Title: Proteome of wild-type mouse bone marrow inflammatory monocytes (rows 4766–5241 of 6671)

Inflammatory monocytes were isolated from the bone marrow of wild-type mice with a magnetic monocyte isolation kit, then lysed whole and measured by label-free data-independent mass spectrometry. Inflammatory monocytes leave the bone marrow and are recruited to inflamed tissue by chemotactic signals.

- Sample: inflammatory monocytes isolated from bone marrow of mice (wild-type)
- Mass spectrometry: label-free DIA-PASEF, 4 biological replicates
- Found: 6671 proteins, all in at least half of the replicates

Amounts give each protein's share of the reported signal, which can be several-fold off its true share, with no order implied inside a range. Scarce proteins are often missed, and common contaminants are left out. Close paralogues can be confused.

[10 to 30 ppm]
- 4931406C07Rik
- 6030458C11Rik
- A630089N07Rik
- Acsl4
- Actr5
- Actr8
- Adprs
- Adrm1
- Afdn
- Aff4
- Agpat4
- Ak1
- Alg1
- Alg5
- Alox5
- Alpk1
- Ankib1
- Ankrd10
- Ap3m1
- Ap4e1
- Ap4m1
- Arb2a
- Arfgap3
- Arhgap10
- Arhgap27
- Arid5a
- Arl14ep
- Arl5c
- Armc1
- Armc6
- Atg12
- Atg5
- Atp11c
- Atp6ap1
- Atp6ap2
- Atxn7l1
- Avl9
- B4galt1
- Bcl2l11
- Bcl7c
- Bmp2k
- Bmx
- Bnip2
- Bnip3l
- Borcs7
- Braf
- Brip1
- Brms1
- Btbd2
- Btd
- Btla
- Bzw2
- Carm1
- Caskin2
- Casp8ap2
- Cblb
- Cbll1
- Cbr4
- Ccdc127
- Ccdc77
- Ccdc82
- Ccna2
- Cd1d1
- Cdc123
- Cdc42bpb
- Cdc45
- Cdca2
- Cdca8
- Cdipt
- Cdk12
- Cdk17
- Cdk7
- Cdk9
- Cdkn1b
- Cdkn2aip
- Cds2
- Cdt1
- Cemip2
- Cenpa
- Cep41
- Cers6
- Cfap418
- Chchd4
- Chchd6
- Chd1l
- Chn2
- Clasrp
- Clec4a
- Cnot2
- Cnst
- Coa7
- Cog2
- Commd7
- Cope
- Cox10
- Cpped1
- Crtc2
- Cstf2t
- Cyld
- Cyth2
- Czib
- Dctn4
- Ddhd1
- Dennd1a
- Denr
- Derpc
- Dhcr7
- Dhdh
- Dhps
- Dhrs7
- Dhx16
- Dhx33
- Dimt1
- Dmxl1
- Dnaaf10
- Dnajb14
- Dnajc16
- Dnase1l1
- Dus1l
- Dusp12
- Ecd
- Echdc1
- Ect2
- Edrf1
- Efl1
- Elf1
- Elp4
- Emc7
- Enoph1
- Ercc4
- Erf
- Esam
- Esco2
- Etv3
- F8a1
- Fahd2a
- Fam98c
- Fars2
- Fbh1
- Fbxl15
- Fbxo38
- Fgfr1op2
- Fhip1b
- Flad1
- Fnbp1l
- Foxj3
- Foxred1
- Gabpb2
- Galnt10
- Galt
- Gcfc2
- Gemin6
- Gins2
- Gle1
- Gm20498
- Gm55359
- Gna12
- Gna15
- Gpatch1
- Gpd1
- Gpr107
- Gsdme
- Gtf2h2
- Gtpbp2
- Gzf1
- H2-Ab1
- Hax1
- Hdac3
- Hdhd5
- Hectd4
- Hira
- Hnmt
- Hopx
- Hpse
- Hs2st1
- Hspbp1
- Hus1
- Ifi205a
- Ifngr1
- Ighmbp2
- Ikbip
- Ilrun
- Ing3
- Ints15
- Ipmk
- Iqsec2
- Irak2
- Irak3
- Ireb2
- Irf7
- Itfg1
- Itfg2
- Itpripl1
- Jchain
- Kansl2
- Kat2b
- Kcnk6
- Kdm3a
- Kif1b
- Kin
- Klhl6
- Kri1
- Ksr1
- Larp4
- Lbp
- Ldlr
- Lmtk2
- Lrmda
- Lrrc25
- Lrrc41
- Lrrc8d
- Lsm14b
- Lyst
- Malt1
- Maml1
- Man1c1
- Map2k7
- Map3k1
- Map3k2
- Map4k5
- Marchf5
- Marf1
- Mau2
- Mbd3
- Mcm8
- Mcur1
- Med17
- Med22
- Med24
- Med30
- Mettl7a1
- Micall1
- Mindy2
- Mis18bp1
- Mllt1
- Mlx
- Mon1a
- Mon1b
- Mrgbp
- Mroh1
- Mrpl33
- Mrpl43
- Mrps23
- Mrtfa
- Msmo1
- Mthfr
- Mtmr12
- Mtmr2
- Mto1
- Mvd
- Mycbp
- Myo6
- Ndc80
- Ndufaf7
- Ndufs8
- Neil1
- Nek6
- Nfatc3
- Nfic
- Nfkbie
- Nfs1
- Nfx1
- Nisch
- Nkrf
- Nlrp3
- Nmnat3
- Noc4l
- Nol10
- Npl
- Nr2c1
- Nrbp1
- Nsmaf
- Nsun5
- Nutf2
- Ogfod1
- Orc4
- Osgep
- Otud6b
- P2rx4
- Pak1
- Pam16
- Pan2
- Parp10
- Parp8
- Pcid2
- Pdcl
- Pdlim7
- Pdxp
- Pef1
- Pex14
- Pgap1
- Phf8
- Pias4
- Pinx1
- Pir
- Plcb1
- Pld1
- Plekhf2
- Plin2
- Pms1
- Pms2
- Pmvk
- Pogz
- Polr2j
- Polr3c
- Ppm1d
- Ppme1
- Ppp2r2d
- Ppp4r3b
- Prkd3
- Prkrip1
- Prkx
- Prmt9
- Pten
- Ptpmt1
- Ptpn22
- Ptpro
- Pus3
- Pusl1
- Pwwp3a
- Protein C19orf12 homolog (Q8WUR0)
- UPF0415 protein C7orf25 homolog (Q91WD4)
- Qsox1
- Qsox2
- Rab12
- Rab29
- Rabgef1
- Rabggta
- Rad51c
- Ranbp10
- Rapgef1
- Rasa1
- Rb1cc1
- Rbbp5
- Rbm33
- Rbm45
- Rbsn
- Retreg2
- Rfx2
- Rfx3
- Rfx7
- Rhot1
- Rictor
- Rint1
- Ripk2
- Rnf14
- Rnf166
- Rnf168
- Rnf169
- Rnf41
- Rnft1
- Rpp38
- Rsrc2
- Rwdd4
- Rxrb
- S100a11
- Sac3d1
- Samd9l
- Sbno2
- Scarb2
- Scfd2
- Scnm1
- Scyl1
- Sde2
- Sdhaf2
- Sec14l1
- Selenof
- Selenon
- Senp7
- Sepsecs
- Septin6
- Setx
- Sfr1
- Sgo1
- Shprh
- Sin3b
- Sirt2
- Sirt4
- Sirt5
- Slamf1
- Slc25a20
- Slc29a3
- Slc35f6
- Slfn5
- Slpi
- Slx9
- Smarcad1
- Smarcal1
- Smdt1
- Snx29
- Soat1
- Sos1
- Sp110
- Spg11
- Sphk2
- St3gal1
- St3gal2
- Stambp
- Stard3
- Stn1
- Stx2
- Surf6
- Syvn1
- Szt2
- Tada3
- Tank
- Tapt1
- Tbc1d2b
- Tbc1d31
- Tbcc
- Tbcel
- Tbxas1
- Tcf20
- Tgfbr1
- Tgfbrap1
- Thap12
- Timm29
- Timm8a1
- Tlr13
- Tmbim1
- Tmem167a
- Tmub1
- Tnip1
- Tnk2
- Tnrc6b
- Tnrc6c
- Tomm22
- Tprg1l
- Tprn
- Tpst2
- Traf2
- Trappc12
- Trappc13
- Trappc14
- Trappc3
- Trappc6b
- Trim59
- Tsc22d2
- Tspyl1
- Txndc16
- Txnl4a
- Ubap1
- Ubqln2
- Uprt
- Usf2
- Usp32
- Usp38
- Utp25
- Vhl
- Vps13a
- Vps72
- Vps8
- Wdr18
- Wdr62
- Wdr83
- Wipi2
- Yeats2
- Zbed6
- Zc3h10
- Zc3h3
- Zfp101
- Zfp26
- Zfp646
- Zfp748
- Zfyve1
- Zfyve19
- Znf143
- Znf263
- Znf628
- Znf672
- Znf710
- Znf830
- Zpr1
- Zswim8
- Zwint
- Zxdc